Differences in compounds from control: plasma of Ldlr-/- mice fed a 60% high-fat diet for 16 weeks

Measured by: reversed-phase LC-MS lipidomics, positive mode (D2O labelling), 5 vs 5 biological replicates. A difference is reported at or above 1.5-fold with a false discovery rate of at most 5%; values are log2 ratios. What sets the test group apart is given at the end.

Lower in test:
{"compound": "Cer 18:0;O2/23:0", "log2_ratio": -3.3, "replicates_agreeing": "5/5"}
{"compound": "Cer 18:0;O2/24:0", "log2_ratio": -3.1, "replicates_agreeing": "5/5"}
{"compound": "Cer 18:0;O2/22:0", "log2_ratio": -2.6, "replicates_agreeing": "5/5"}
{"compound": "Cer 18:1;O2/23:0", "log2_ratio": -2.5, "replicates_agreeing": "5/5"}
{"compound": "Cer 18:0;O2/24:1", "log2_ratio": -2.4, "replicates_agreeing": "5/5"}
{"compound": "Cer 18:1;O2/24:0", "log2_ratio": -2.3, "replicates_agreeing": "5/5"}
{"compound": "Cer 18:1;O2/24:1", "log2_ratio": -2.2, "replicates_agreeing": "5/5"}
{"compound": "Cer 18:1;O2/22:0", "log2_ratio": -1.8, "replicates_agreeing": "5/5"}
{"compound": "SM 42:1;O2", "log2_ratio": -1.3, "replicates_agreeing": "5/5"}
{"compound": "SM 42:2;O2", "log2_ratio": -1.1, "replicates_agreeing": "5/5"}
{"compound": "SM 34:0;O2", "log2_ratio": -1.1, "replicates_agreeing": "5/5"}
{"compound": "SM 38:1;O2", "log2_ratio": -0.9, "replicates_agreeing": "5/5"}
{"compound": "SM 34:1;O2", "log2_ratio": -0.8, "replicates_agreeing": "5/5"}
{"compound": "SM 36:3;O2", "log2_ratio": -0.8, "replicates_agreeing": "5/5"}
{"compound": "SM 38:3;O2", "log2_ratio": -0.7, "replicates_agreeing": "5/5"}
{"compound": "SM 40:2;O2", "log2_ratio": -0.7, "replicates_agreeing": "5/5"}
{"compound": "SM 32:1;O2", "log2_ratio": -0.6, "replicates_agreeing": "5/5"}
{"compound": "SM 36:1;O2", "log2_ratio": -0.6, "replicates_agreeing": "5/5"}

The comparison: myriocin vs no myriocin, both on cis-unsaturated high-fat diet. Myriocin blocks serine palmitoyltransferase, the enzyme that starts sphingolipid synthesis by joining serine and palmitoyl-CoA. LDL-receptor-deficient mice ate a 60% fat diet from lard and olive oil for 16 weeks, with or without myriocin mixed into the food. Plasma was taken after heavy-water labelling, and sphingomyelins, ceramides and dihydroceramides were measured by LC-MS.

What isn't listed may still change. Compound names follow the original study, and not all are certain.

The largest drops are in very-long-chain dihydroceramides (Cer 18:0;O2 with 22 to 24 carbon acyl chains) and ceramides, the direct products of the de novo pathway that myriocin blocks. Sphingomyelins, a larger downstream pool, fall less, mostly around twofold.